SCO1938 Glucose-6-phosphate dehydrogenase assembly protein OpcA, Streptomyces coelicolor

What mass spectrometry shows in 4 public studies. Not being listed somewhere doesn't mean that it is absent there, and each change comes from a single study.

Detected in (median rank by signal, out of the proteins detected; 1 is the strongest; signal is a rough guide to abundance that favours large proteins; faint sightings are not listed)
cultured cells	#850 of 1900 (4 studies, 720 to 1100)

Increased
strain 2H1A vs wild type [Streptomyces coelicolor colonies grown on SFM agar]: 1.8-fold (n=3)
strain 8H1B vs wild type [Streptomyces coelicolor colonies grown on SFM agar]: 1.6-fold (n=3)